Proteome of uninfected cultured human cells (TMTpro whole-cell) (1 to 556 of 6125)

Whole-cell lysates of uninfected cultured human cells were labelled with isobaric TMTpro tags and quantified by SPS-MS3. They are the baseline for infections with wild-type Toxoplasma gondii and with a parasite strain lacking TgMAF1. TgMAF1 is the effector that tethers host mitochondria to the parasite vacuole.

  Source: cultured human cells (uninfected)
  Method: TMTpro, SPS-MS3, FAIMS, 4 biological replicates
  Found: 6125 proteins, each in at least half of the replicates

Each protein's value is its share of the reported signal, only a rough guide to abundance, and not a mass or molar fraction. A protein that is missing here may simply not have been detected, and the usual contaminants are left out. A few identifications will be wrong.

| gene | share (%) |
| --- | --- |
| VIM | 1 |
| PLEC | 0.83 |
| AHNAK | 0.7 |
| HSPD1 | 0.7 |
| LMNA | 0.61 |
| ACTB | 0.59 |
| FLNA | 0.58 |
| EEF2 | 0.56 |
| CPS1 | 0.51 |
| HSP90AB1 | 0.46 |
| LMNB1 | 0.46 |
| HSPA8 | 0.43 |
| HNRNPK | 0.42 |
| H4C1 | 0.42 |
| HSPA5 | 0.42 |
| ACTN4 | 0.39 |
| MYH9 | 0.39 |
| NONO | 0.39 |
| NUMA1 | 0.38 |
| H2BC15 | 0.35 |
| HNRNPM | 0.35 |
| GAPDH | 0.33 |
| TUBA1C | 0.33 |
| ALDOA | 0.33 |
| DDX5 | 0.32 |
| HSP90AA1 | 0.31 |
| CALR | 0.31 |
| KRT8 | 0.29 |
| SPTAN1 | 0.29 |
| NCL | 0.28 |
| EEF1A1/EEF1A1P5 | 0.28 |
| HSP90B1 | 0.27 |
| HSPA9 | 0.27 |
| HNRNPD | 0.27 |
| RPL31 | 0.26 |
| MKI67 | 0.26 |
| KRT7 | 0.26 |
| PKM | 0.26 |
| ATP5F1A | 0.26 |
| PPIA | 0.25 |
| ENO1 | 0.25 |
| RPL4 | 0.25 |
| SPTBN1 | 0.25 |
| H2AC18/H2AC11/H2AC14/… | 0.25 |
| HSPE1 | 0.24 |
| TUBB4B | 0.23 |
| SFPQ | 0.23 |
| TRIM28 | 0.23 |
| RPS4X | 0.23 |
| RPS19 | 0.22 |
| RPL7A | 0.22 |
| RANBP2 | 0.22 |
| PRDX1 | 0.22 |
| SERPINH1 | 0.21 |
| TPR | 0.21 |
| LRPPRC | 0.21 |
| PDIA3 | 0.21 |
| VCP | 0.21 |
| H1-5 | 0.21 |
| NPM1 | 0.2 |
| MDH2 | 0.2 |
| PARP1 | 0.2 |
| DDX21 | 0.2 |
| RPS16 | 0.2 |
| NME2/NME2P1 | 0.2 |
| PABPC1 | 0.19 |
| HNRNPA2B1 | 0.19 |
| FLNB | 0.19 |
| P4HB | 0.18 |
| PA2G4 | 0.18 |
| HNRNPU | 0.18 |
| STIP1 | 0.18 |
| HNRNPL | 0.18 |
| RPS10 | 0.18 |
| HSPB1 | 0.18 |
| HNRNPR | 0.17 |
| VDAC2 | 0.17 |
| RPL3 | 0.17 |
| TLN1 | 0.17 |
| MATR3 | 0.17 |
| TAGLN2 | 0.17 |
| HSPA1A/HSPA1B | 0.17 |
| SMC1A | 0.17 |
| PDIA4 | 0.17 |
| RPL9 | 0.16 |
| RPS3A | 0.16 |
| RPL23 | 0.16 |
| DDX23 | 0.16 |
| TOP2A | 0.16 |
| EPRS1 | 0.15 |
| RPS7 | 0.15 |
| XRCC6 | 0.15 |
| RPS14 | 0.15 |
| HSPA4 | 0.15 |
| BAZ1B | 0.15 |
| SND1 | 0.15 |
| VDAC1 | 0.14 |
| RPS2 | 0.14 |
| OXCT1 | 0.14 |
| RRBP1 | 0.14 |
| PGK1 | 0.14 |
| TUBB | 0.14 |
| KTN1 | 0.14 |
| TKT | 0.14 |
| RPL10 | 0.14 |
| PRKDC | 0.14 |
| ILF3 | 0.14 |
| DDX17 | 0.14 |
| TUFM | 0.13 |
| H1-2 | 0.13 |
| CCT8 | 0.13 |
| H3C15 | 0.13 |
| TARDBP | 0.13 |
| CCT7 | 0.13 |
| DDT/DDTL | 0.13 |
| RPL37A | 0.13 |
| EFTUD2 | 0.13 |
| PHB1 | 0.13 |
| PFN1 | 0.13 |
| SRRT | 0.13 |
| RPL5 | 0.13 |
| SLC3A2 | 0.12 |
| AIFM1 | 0.12 |
| H2BC3/H2BC17 | 0.12 |
| ADAR | 0.12 |
| HNRNPAB | 0.12 |
| DHX9 | 0.12 |
| PABPC4 | 0.12 |
| TCOF1 | 0.12 |
| CCT5 | 0.12 |
| TPI1 | 0.12 |
| GANAB | 0.12 |
| ATP5PO | 0.12 |
| SRSF1 | 0.12 |
| PRKCSH | 0.12 |
| RPS6 | 0.12 |
| CKB | 0.12 |
| SMC3 | 0.11 |
| TAF15 | 0.11 |
| LONP1 | 0.11 |
| CCT2 | 0.11 |
| HNRNPH1 | 0.11 |
| EIF4G1 | 0.11 |
| HNRNPA1/HNRNPA1L3 | 0.11 |
| SNU13 | 0.11 |
| G3BP1 | 0.11 |
| CCT3 | 0.11 |
| UBA1 | 0.11 |
| RPS3 | 0.11 |
| ANXA2/ANXA2P2 | 0.11 |
| LRRC59 | 0.11 |
| CHD4 | 0.11 |
| CCT6A | 0.11 |
| CCT4 | 0.11 |
| RBMX | 0.11 |
| ETFB | 0.11 |
| RPL6 | 0.11 |
| FH | 0.11 |
| MYL6 | 0.11 |
| VCL | 0.11 |
| EIF3A | 0.1 |
| TPM3 | 0.1 |
| SLC25A5 | 0.1 |
| SF3B2 | 0.1 |
| CLTC | 0.1 |
| SNRPB/SNRPN | 0.1 |
| LMNB2 | 0.1 |
| DDX3X | 0.1 |
| RAN | 0.1 |
| MSN | 0.1 |
| EPPK1 | 0.1 |
| RPS5 | 0.1 |
| CAPRIN1 | 0.1 |
| TOP1 | 0.1 |
| HNRNPA3 | 0.1 |
| FASN | 0.099 |
| KHSRP | 0.099 |
| PRPF6 | 0.098 |
| IMMT | 0.098 |
| IQGAP1 | 0.098 |
| DSP | 0.097 |
| ACLY | 0.097 |
| KIF5B | 0.097 |
| RPS8 | 0.097 |
| POLR2A | 0.097 |
| EEF1G | 0.096 |
| RPS9 | 0.095 |
| ANXA5 | 0.094 |
| TCP1 | 0.094 |
| TXNDC5 | 0.094 |
| LIMA1 | 0.094 |
| RPL28 | 0.094 |
| RPS17 | 0.094 |
| ATP5F1B | 0.093 |
| CENPF | 0.093 |
| AK2 | 0.093 |
| HNRNPA0 | 0.092 |
| RALY | 0.092 |
| NIPSNAP1 | 0.092 |
| MTHFD1 | 0.092 |
| NOP58 | 0.092 |
| CANX | 0.092 |
| RPS25 | 0.091 |
| MYOF | 0.091 |
| RPL35A | 0.091 |
| THRAP3 | 0.091 |
| SF3B3 | 0.09 |
| PRPF8 | 0.09 |
| FUBP1 | 0.09 |
| RPS13 | 0.09 |
| PDHB | 0.09 |
| GTF2I | 0.09 |
| UHRF1 | 0.09 |
| TRAP1 | 0.089 |
| ITGB1 | 0.088 |
| RPL32 | 0.087 |
| PHB2 | 0.086 |
| PPIB | 0.086 |
| MTA2 | 0.086 |
| NNT | 0.085 |
| EIF4B | 0.085 |
| SF3A1 | 0.085 |
| SUPT16H | 0.085 |
| KRT18 | 0.084 |
| EIF4A3 | 0.084 |
| RPS27A | 0.084 |
| CAPZB | 0.084 |
| ERP29 | 0.084 |
| XRCC5 | 0.084 |
| DYNC1H1 | 0.083 |
| FEN1 | 0.083 |
| SMC2 | 0.082 |
| SMARCA4 | 0.082 |
| EIF2S3/EIF2S3B | 0.082 |
| PRDX5 | 0.082 |
| SNRNP200 | 0.081 |
| SART1 | 0.081 |
| RBM28 | 0.081 |
| NOLC1 | 0.081 |
| LDHA | 0.081 |
| PNN | 0.08 |
| RANGAP1 | 0.08 |
| RTCB | 0.08 |
| SNRPE | 0.079 |
| SARNP | 0.079 |
| RPL27 | 0.079 |
| CKAP4 | 0.079 |
| DDX46 | 0.079 |
| CD44 | 0.079 |
| ALPL | 0.079 |
| SNRPD2 | 0.079 |
| ACTN1 | 0.078 |
| PCBP1 | 0.078 |
| SDHA | 0.077 |
| RBM14 | 0.077 |
| LARS1 | 0.077 |
| RAB7A | 0.077 |
| SAFB | 0.077 |
| TMPO | 0.077 |
| RUVBL1 | 0.077 |
| S100A11 | 0.077 |
| NOP2 | 0.076 |
| SRSF6 | 0.076 |
| ATAD3A | 0.076 |
| ATP5F1C | 0.076 |
| SET/SETSIP | 0.076 |
| CORO1C | 0.076 |
| SF3B1 | 0.076 |
| TPM2 | 0.075 |
| PSMA1 | 0.075 |
| DDX39A | 0.074 |
| SQSTM1 | 0.074 |
| PFDN1 | 0.073 |
| ABCF1 | 0.073 |
| DHX15 | 0.073 |
| AHCY | 0.073 |
| ACO2 | 0.073 |
| RAD50 | 0.073 |
| NASP | 0.073 |
| PSIP1 | 0.072 |
| PGAM1 | 0.072 |
| CBX3 | 0.072 |
| MAP4 | 0.072 |
| TFRC | 0.072 |
| RPL7 | 0.071 |
| ZNF638 | 0.071 |
| RPS18 | 0.071 |
| CFL1 | 0.071 |
| GOLGB1 | 0.07 |
| PSMA7 | 0.07 |
| TOMM70 | 0.07 |
| SMARCA5 | 0.07 |
| MDH1 | 0.069 |
| SCP2 | 0.069 |
| GLUD1/GLUD2 | 0.068 |
| IGF2R | 0.068 |
| ATP1A1 | 0.068 |
| GTPBP4 | 0.068 |
| HSD17B4 | 0.068 |
| HNRNPC | 0.068 |
| RPLP0 | 0.068 |
| PSMC3 | 0.068 |
| RPL17 | 0.068 |
| GDI2 | 0.066 |
| MCM3 | 0.066 |
| TPM4 | 0.066 |
| RACK1 | 0.066 |
| FKBP10 | 0.066 |
| TXN | 0.066 |
| CS | 0.065 |
| DDX24 | 0.065 |
| SMC4 | 0.065 |
| SYNCRIP | 0.065 |
| DNMT1 | 0.065 |
| HDLBP | 0.065 |
| PRDX2 | 0.065 |
| ERLIN2 | 0.065 |
| NOP56 | 0.064 |
| RPL10A | 0.064 |
| LUC7L2 | 0.064 |
| BCLAF1 | 0.064 |
| PTBP1 | 0.064 |
| MTHFD1L | 0.064 |
| YWHAZ | 0.064 |
| AHCTF1 | 0.064 |
| FUBP3 | 0.064 |
| DKC1 | 0.064 |
| GOLGA2 | 0.063 |
| PSMD7 | 0.063 |
| DDX27 | 0.063 |
| YARS1 | 0.063 |
| CALD1 | 0.063 |
| PCBP2 | 0.063 |
| CCAR2 | 0.063 |
| HNRNPUL1 | 0.063 |
| RPS15A | 0.063 |
| EEF1B2 | 0.063 |
| PES1 | 0.062 |
| ALDH18A1 | 0.062 |
| FBL | 0.062 |
| SLTM | 0.062 |
| EXOSC10 | 0.062 |
| CTNNA1 | 0.062 |
| DDX42 | 0.062 |
| U2AF1 | 0.062 |
| RPL23A | 0.062 |
| PRRC2C | 0.062 |
| MRPL11 | 0.062 |
| RPS12 | 0.062 |
| HNRNPDL | 0.061 |
| HNRNPF | 0.061 |
| FSCN1 | 0.061 |
| PRDX4 | 0.061 |
| PSMA6 | 0.061 |
| LGALS1 | 0.061 |
| PDCD11 | 0.06 |
| ELAVL1 | 0.06 |
| CLIC1 | 0.06 |
| G6PD | 0.06 |
| DLD | 0.06 |
| DEK | 0.059 |
| MYBBP1A | 0.059 |
| VDAC3 | 0.059 |
| PHGDH | 0.059 |
| RPL21 | 0.059 |
| EIF3D | 0.059 |
| MACROH2A1 | 0.058 |
| PDCD6IP | 0.058 |
| HDGF | 0.058 |
| HSPH1 | 0.058 |
| PUF60 | 0.058 |
| IMPDH2 | 0.058 |
| PMPCA | 0.058 |
| PRPF19 | 0.057 |
| CTPS1 | 0.057 |
| RPL30 | 0.057 |
| PSMC2 | 0.057 |
| CTTN | 0.057 |
| HADH | 0.057 |
| MISP | 0.057 |
| NUP153 | 0.057 |
| HYOU1 | 0.057 |
| SHMT2 | 0.056 |
| G3BP2 | 0.056 |
| CDC73 | 0.056 |
| IGF2BP1 | 0.056 |
| FTSJ3 | 0.056 |
| RPL13A/RPL13AP3 | 0.056 |
| RPSA | 0.055 |
| HADHA | 0.055 |
| RPL27A | 0.055 |
| TPX2 | 0.055 |
| RPL34 | 0.054 |
| RPL18 | 0.054 |
| KIF23 | 0.054 |
| RPS11 | 0.054 |
| YWHAG | 0.054 |
| GOT2 | 0.054 |
| HNRNPUL2 | 0.054 |
| MCM2 | 0.054 |
| PPP1R12A | 0.054 |
| RBM4 | 0.053 |
| SMARCC1 | 0.053 |
| TPT1 | 0.053 |
| SNRNP70 | 0.053 |
| RARS1 | 0.053 |
| NUCB1 | 0.053 |
| ATP2A2 | 0.053 |
| FAU | 0.053 |
| GRSF1 | 0.053 |
| MCM7 | 0.053 |
| YLPM1 | 0.052 |
| NDUFS1 | 0.052 |
| PSMA2 | 0.052 |
| DDX18 | 0.052 |
| GALNT2 | 0.052 |
| FKBP4 | 0.052 |
| YWHAE | 0.052 |
| UPF1 | 0.051 |
| CORO1B | 0.051 |
| HINT1 | 0.051 |
| DHX30 | 0.051 |
| AGPS | 0.051 |
| SAE1 | 0.051 |
| NUP98 | 0.05 |
| SUMF2 | 0.05 |
| HNRNPH3 | 0.05 |
| FKBP3 | 0.05 |
| ZFR | 0.05 |
| AP2B1 | 0.05 |
| RBM39 | 0.05 |
| RPL12 | 0.049 |
| SRSF9 | 0.049 |
| LDHB | 0.049 |
| SUPT6H | 0.049 |
| WDR1 | 0.049 |
| CDC5L | 0.049 |
| IDH3A | 0.049 |
| CKAP5 | 0.049 |
| SNW1 | 0.049 |
| NSA2 | 0.049 |
| IDH2 | 0.049 |
| EIF2S1 | 0.049 |
| EIF4A1 | 0.048 |
| NSF | 0.048 |
| WBP11 | 0.048 |
| CNN2 | 0.048 |
| PSMA4 | 0.048 |
| UQCRC1 | 0.048 |
| RANBP1 | 0.048 |
| UTP14A | 0.048 |
| RSL1D1 | 0.048 |
| PCNA | 0.048 |
| ACAT1 | 0.048 |
| EEF1D | 0.048 |
| ATP5PD | 0.048 |
| ACIN1 | 0.048 |
| DIDO1 | 0.048 |
| PUM3 | 0.048 |
| KHDRBS1 | 0.048 |
| HCFC1 | 0.048 |
| PBRM1 | 0.047 |
| RPL14 | 0.047 |
| SPTBN2 | 0.047 |
| SNRPD3 | 0.047 |
| TCERG1 | 0.047 |
| NUDC | 0.047 |
| EPB41L2 | 0.047 |
| SUCLA2 | 0.047 |
| CTNNB1 | 0.047 |
| ST13/ST13P5/ST13P4 | 0.047 |
| PTMS | 0.046 |
| MCM5 | 0.046 |
| SON | 0.046 |
| HADHB | 0.046 |
| LARP1 | 0.046 |
| DBN1 | 0.046 |
| TRIP11 | 0.046 |
| POLR1A | 0.046 |
| GNL3 | 0.046 |
| CAP1 | 0.046 |
| PSMC6 | 0.046 |
| SLIRP | 0.045 |
| CIRBP | 0.045 |
| AARS1 | 0.045 |
| TXNRD1 | 0.045 |
| NAT10 | 0.045 |
| CCDC86 | 0.045 |
| P4HA2 | 0.045 |
| PSMD11 | 0.045 |
| ASS1 | 0.045 |
| LMO7 | 0.045 |
| MCM6 | 0.045 |
| PYCR2 | 0.045 |
| AIMP1 | 0.045 |
| PSPC1 | 0.045 |
| PSME3 | 0.045 |
| RBBP7 | 0.045 |
| RPS27 | 0.044 |
| ABCF2 | 0.044 |
| ATP6V1E1 | 0.044 |
| PDHA1 | 0.044 |
| SMCHD1 | 0.044 |
| RHOA | 0.044 |
| SUB1 | 0.044 |
| RCC1 | 0.044 |
| RIF1 | 0.044 |
| ADNP | 0.044 |
| ETFA | 0.044 |
| SUPT5H | 0.044 |
| HDAC2 | 0.044 |
| DDX54 | 0.044 |
| RPN1 | 0.044 |
| RPL11 | 0.044 |
| CHAMP1 | 0.044 |
| RUVBL2 | 0.043 |
| EIF4G2 | 0.043 |
| HSDL2 | 0.043 |
| SUCLG1 | 0.043 |
| RPL19 | 0.043 |
| GRPEL1 | 0.043 |
| IARS1 | 0.043 |
| PPP2R1A | 0.043 |
| ECI2 | 0.043 |
| NOMO1/NOMO2/NOMO3 | 0.043 |
| TOP2B | 0.043 |
| RAC1 | 0.043 |
| PNPT1 | 0.043 |
| NOP16 | 0.043 |
| UQCRB | 0.043 |
| FAM136A | 0.043 |
| SRRM2 | 0.042 |
| LRPAP1 | 0.042 |
| PSAP | 0.042 |
| CDK1 | 0.042 |
| NSD2 | 0.042 |
| COPA | 0.042 |
| SUGP2 | 0.042 |
| COX5B | 0.042 |
| MRPS9 | 0.042 |
| DSG2 | 0.042 |
| EZR | 0.042 |
| MRPL33 | 0.042 |
| PRDX3 | 0.042 |
| POLR2B | 0.042 |
| LYAR | 0.042 |
| GNS | 0.042 |
| SSRP1 | 0.041 |
| GSTP1 | 0.041 |
| SEPTIN9 | 0.041 |
| SRP72 | 0.041 |
| CALU | 0.041 |
| RAB1A | 0.041 |
| UQCRC2 | 0.041 |
| RPL35 | 0.041 |
| ACADM | 0.041 |

Vimentin, plectin, AHNAK, lamins, filamin A and actin rank near the top alongside chaperones. The keratins KRT7 and KRT8 point to an epithelial origin. The mitochondrial urea-cycle enzyme CPS1, typical of liver, is also highly abundant.